Arabidopsis thaliana FTSH11 (ATP-dependent zinc metalloprotease FTSH 11, chloroplastic/mitochondrial) [Q9FGM0]

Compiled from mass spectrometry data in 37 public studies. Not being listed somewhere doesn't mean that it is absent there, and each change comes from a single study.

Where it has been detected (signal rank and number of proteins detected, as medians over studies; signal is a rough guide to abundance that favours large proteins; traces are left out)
- shoot: #1300 of 4100 (4 studies, 370 to 4300)
- seedling: #1600 of 4300 (11 studies, middle half 1000 to 2000)
- rosette: #2000 of 4600 (2 studies)
- leaf: #1900 of 3200 (5 studies, 860 to 2900)
- whole plant: #2700 of 4600 (5 studies, 1700 to 4400)
- cultured cells: #2300 of 3500 (1 study)
- cell suspension culture: #3000 of 4800 (1 study)
- root: #3700 of 6200 (2 studies, 2200 to 5200)
- seed: #4300 of 7800 (1 study)

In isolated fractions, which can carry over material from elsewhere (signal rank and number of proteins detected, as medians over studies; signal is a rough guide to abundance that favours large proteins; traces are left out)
- inflorescence, nuclei-enriched extract: #470 of 3200 (1 study)
- leaf, membranes: #440 of 1500 (1 study)
- chloroplasts: #780 of 3700 (1 study)
- root, plasma membrane: #1000 of 4800 (1 study)
- seed, polysomes: #1400 of 5300 (1 study)

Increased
- carbon starvation vs control with carbon, in atg7 knockout — Arabidopsis thaliana plants — 1.7x (n=4)

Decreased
- 150 mM NaCl for 2 days vs untreated, in Col-0 — seedlings of Arabidopsis thaliana Col-0 — 2.6x (n=3)
- cycloheximide (24 h) vs no cycloheximide (24 h), wild type — 15-day-old Arabidopsis thaliana Col-0 seedlings grown on MS agar with 1% sucrose — 1.6x (n=5)
- nitrogen starvation vs control with nitrogen — Arabidopsis thaliana Col-0 plants — 2.6x (n=4)
- nitrogen starvation vs control with nitrogen, in atg5 knockout — Arabidopsis thaliana plants — 2.3x (n=4)
- carbon starvation vs control with carbon, in atg8 nine-gene mutant — Arabidopsis thaliana plants — quantified only in atg8 control (n=4)

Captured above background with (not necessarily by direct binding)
- SPL-GFP anti-GFP pull-down vs input — anti-GFP pull-downs from nuclear extracts of induced inflorescences of Arabidopsis thaliana pSPL:SPL-GFP pAP1:AP1-GR ap1 cal plants at 9 days after induction vs nuclear extracts of induced inflorescences of Arabidopsis thaliana pSPL:SPL-GFP pAP1:AP1-GR ap1 cal plants at 9 days after induction — 8.8x (n=4)
- Turbo-FMT pull-down vs Turbo-YFP pull-down — streptavidin pull-downs of biotinylated proteins from Arabidopsis thaliana seedlings — quantified only in Turbo-FMT (n=3)